**Proteins released into serum-free medium by human LS1034 colorectal cancer cells with a control shRNA (rows 1–569 of 5699)**

LS1034 colorectal cancer cells carrying a non-targeting control shRNA were labelled with light SILAC amino acids, washed, and kept for 24 hours in serum-free medium. The conditioned medium was cleared of cells, filtered and concentrated to capture secreted and shed proteins. These cells are the control for knockdown of POU5F1B, an OCT4-related retrogene that promotes colorectal cancer growth and that, unlike OCT4, was found in this study to be a membrane-enriched protein rather than a transcription factor.

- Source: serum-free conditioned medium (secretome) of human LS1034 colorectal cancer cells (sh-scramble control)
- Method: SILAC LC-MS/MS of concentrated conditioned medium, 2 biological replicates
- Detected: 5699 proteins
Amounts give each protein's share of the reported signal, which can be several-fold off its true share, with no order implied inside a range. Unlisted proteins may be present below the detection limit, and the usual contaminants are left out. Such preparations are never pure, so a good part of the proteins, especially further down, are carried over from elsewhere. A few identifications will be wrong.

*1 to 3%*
- ACTN4
- ALDOA
- B2M
- CST3
- CTSB
- ENO1
- GAPDH
- HSPA8
- HSPG2
- LDHB
- PGK1
- PPIA
- TPI1

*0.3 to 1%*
- ACTB/ACTG1
- AGT
- ANXA2/ANXA2P2
- CDH1
- CDH17
- CFL1
- CLSTN1
- FABP5
- FLNA
- FLNB
- GDI2
- GPI
- GSTP1
- HEXB
- HSP90AA1
- HSPA4
- IGF2
- KRT8
- LDHA
- LGALS3
- LGALS3BP
- LMAN2
- LMNA
- LTA4H
- NCL
- NME2
- NPC2
- PCSK9
- PEBP1
- PFN1
- PKM
- PNP
- PRDX1
- PSMA5
- PSMA6
- RCN1
- SERPINI1
- SPTAN1
- SPTBN1
- TGFBI
- THBS1
- TIMP1
- TKT
- TXN
- VCL
- VCP
- YWHAZ

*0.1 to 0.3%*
- ACLY
- ACTBL2
- ACTN1
- ADAM10
- AGRN
- AHCY
- AK1
- ANP32A
- ANP32B
- ANXA1
- ANXA3
- AOC1
- APEH
- APP
- ARHGDIA
- AZGP1
- CALM3/CALM2/CALM1
- CALU
- CANT1
- CD9
- CEMIP
- CLTC
- CNDP2
- CSTB
- CTSD
- CTSL
- CTSZ
- CYCS
- DAG1
- DBI
- DDB1
- DPEP1
- DPP3
- DPYSL2
- DPYSL3
- DSG2
- DSP
- ECM1
- EEF1A1/EEF1A1P5
- EEF2
- EIF5A/EIF5AL1/EIF5A2
- FABP1
- FASN
- FAT1
- FKBP3
- FKBP4
- GDA
- GGH
- GLOD4
- GNS
- GOLM1
- GOT1
- GSN
- GSR
- GSS
- GSTO1
- H4C1
- HDGF
- HEXA
- HINT1
- HLA-C
- HMGB1/HMGB1P1
- HMGB2
- HNRNPA1/HNRNPA1L3
- HNRNPA2B1
- HNRNPD
- HSP90AB1
- HSPA1B/HSPA1A
- HSPH1
- IDH1
- ILF2
- ILF3
- IQGAP1
- ISG15
- KLK6
- KRT18
- KRT19
- LAMA5
- LAP3
- LGALS4
- LMNB1
- MDH1
- MDH2
- MET
- MIF
- NEO1
- NPEPPS
- NPM1
- NPNT
- NUCB1
- NUTF2
- OLA1
- PA2G4
- PABPC1
- PDIA3
- PEPD
- PGAM1
- PLEC
- PPA1
- PPIB
- PRDX2
- PRDX5
- PRDX6
- PSAP
- PSMA1
- PSMA2
- PSMA3
- PSMA4
- PSMA7
- PSMB1
- PSMB2
- PSMB3
- PTBP1
- PTPRK
- QSOX1
- RAB11B
- RAD23B
- RAN
- RBMX
- RDX
- RPL10A
- RPL12
- S100A11
- S100A4
- S100A6
- SEMA3A
- SEMA7A
- SERPINB1
- SET
- SFN
- SOD1
- SORD
- SPINT1
- ST14
- TALDO1
- TFRC
- TPM4
- TUBB4B
- UBA1
- UBE2I
- UBE2N/UBE2NL
- UBE2V1
- UCHL1
- VPS26A
- WDR1
- YWHAB
- YWHAE

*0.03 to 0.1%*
- ABHD14B
- ACO1
- ACTL6A
- ACTR2
- ACTR3
- ADAM9
- ADH5
- ADSS2
- AHCYL1
- AHNAK
- AIMP1
- AK2
- AKR1A1
- AKR1C3
- ALYREF
- ANK2
- ANXA5
- AP2A1
- AP2B1
- APEX1
- APLP2
- ARCN1
- AREG
- ARPC1A
- ARPC1B
- ARPC2
- ARPC4
- ASAH1
- ASS1
- ATIC
- ATOX1
- ATP6AP1
- ATRN
- BANF1
- BCAM
- BLMH
- BLVRB
- BOLA2
- CAB39
- CAB39L
- CACYBP
- CALR
- CAND1
- CAPG
- CAPN1
- CAPNS1
- CAPRIN1
- CAPZA1
- CAPZA2
- CAPZB
- CAT
- CBX3
- CCT2
- CCT5
- CD46
- CHORDC1
- CKMT1A
- CLIC1
- CMPK1
- COL6A1
- COPA
- COPE
- COPG1
- CORO1B
- CORO1C
- COTL1
- CRKL
- CRYZ
- CSTF1
- CTSA
- CTSC
- CTSH
- CTSV
- CTTN
- CUTA
- CYRIB
- CZIB
- DCBLD2
- DCPS
- DCTPP1
- DDAH1
- DDT/DDTL
- DDX1
- DDX39B
- DNASE2
- DNPEP
- DNPH1
- DSC2
- DSTN
- DUT
- EEA1
- EEF1B2
- EEF1G
- EFNB1
- EFNB2
- EIF1AY
- EIF2A
- EIF4A1
- EIF6
- ELAVL1
- ELOB
- EML2
- EPHB2
- ERH
- ESD
- ETF1
- EZR
- F1MI18
- F1MVK1
- FDPS
- FH
- FKBP1A
- FUCA2
- FUS
- FUT3
- G3BP1
- GART
- GAS6
- GDI1
- GGCT
- GLB1
- GLO1
- GLRX3
- GMPS
- GNPDA1
- GRB2
- GRN
- GUCA2A
- H2AC14/H2AC12/H2AJ/…
- H2BC4/H2BC12L/H2BC12/…
- H3C1
- HAGH
- HARS1
- HEBP2
- HMBS
- HNRNPAB
- HNRNPC
- HNRNPF
- HNRNPH1
- HNRNPK
- HNRNPL
- HNRNPR
- HPRT1
- HSPA5
- HSPA6/HSPA7
- HSPA9
- HSPB1
- HSPD1
- HSPE1
- IGFBP7
- IPO5
- ISOC1
- JUP
- KARS1
- KATNAL2
- KLK1
- KPNB1
- KRT20
- KTN1
- LAMA3
- LAMB1
- LAMC1
- LASP1
- LDLR
- LGALS1
- LGMN
- LMNB2
- LSR
- LYZ
- MAN1A1
- MAP4
- MAPRE1
- MAT2A
- MAT2B
- MATR3
- ME1
- MSLN
- MTAP
- MVP
- MYH9
- MYL6
- NAMPT
- NASP
- NAXE
- NIT2
- NRP1
- NSFL1C
- NUDT5
- NUMA1
- OAF
- OTUB1
- P4HB
- PACSIN2
- PAICS
- PAM
- PARK7
- PARP1
- PCBD1
- PCBP1
- PCDH1
- PCNA
- PDCD5
- PDCD6IP
- PDIA4
- PDLIM5
- PFAS
- PFDN2
- PFDN5
- PGD
- PGLS
- PGM2
- PGP
- PIN4
- PLBD2
- PLCB3
- PLOD1
- PLOD3
- PLS1
- PODXL
- PPP2R1A
- PRMT1
- PRSS23
- PSAT1
- PSMB4
- PSMB5
- PSMB6
- PSMB7
- PSMB8
- PSMB9
- PSMC3
- PSME1
- PTGES3
- PTGFRN
- PTMS
- PTPRF
- PVR
- QDPR
- QPRT
- RAB14
- RAB7A
- RAC1
- RACK1
- RBBP4
- RBBP7
- RBM8A
- RCC2
- RNASET2
- RNH1
- RNPEP
- RO60
- RPLP2
- RPS12
- RPS27A/UBC
- RPSA
- RRBP1
- S100A16
- S100P
- SDCBP
- SDF4
- SEC23A
- SELENBP1
- SERPINB5
- SERPINB6
- SERPINE2
- SF3A1
- SFPQ
- SH3BGRL3
- SIAE
- SLC3A2
- SSB
- STAM
- STAT1
- STIP1
- STRAP
- SUMO1/SUMO1P1
- SUPT16H
- SYNCRIP
- TAGLN2
- TARS1
- TBCA
- TBL1XR1
- TCP1
- THOP1
- THUMPD1
- TIMP2
- TLN1
- TMEM30A
- TP53I3
- TPM1
- TPP1
- TPP2
- TPR
- TPT1
- TRIM28
- TSN
- TSNAX
- TUBA8
- TWF1
- TWF2
- TWSG1
- TXNDC17
- TXNRD1
- U2AF2
- UBA2
- UBE2L3/UBE2L5
- UCHL3
- UFM1
- UGP2
- VIL1
- VPS35
- WDR5
- YBX3
- YWHAG
- YWHAQ

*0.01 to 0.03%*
- ADGRG6
- AHSA1
- AIFM1
- ALAD
- ARPC3
- ASL
- ATP6V1A
- BSG
- CAP1
- CCT8
- CDK12
- CLSTN3
- DNASE1
- EIF1AX
- F11R
- FBLN1
- GAA
- GALNT2
- GOT2
- HMGCS1
- HNRNPU
- JPT2
- KHSRP
- LAMC2
- LAMP1
- MANBA
- MKI67
- OXR1
- PAFAH1B1
- PCMT1
- PNPO
- PPP1CA
- PPP1R7
- PSMD11
- PTPN6
- RUVBL2
- SAFB
- SBDS
- SEPTIN2
- SNRPD2
- SNRPD3
- STAU1
- TXNDC5
- TXNL1
- UBE2D2
- VAPB
- XPNPEP1
- XRCC6

Classically secreted or shed proteins such as cystatin C, beta-2-microglobulin, perlecan (HSPG2), cathepsin B, TGFBI, TIMP1, LGALS3BP and the ectodomains of cadherin-17 and E-cadherin are prominent. Many abundant cytosolic proteins, including HSPA8 and glycolytic enzymes, also rank high. Conditioned media commonly contain such proteins through extracellular vesicles and release from a small fraction of dying cells.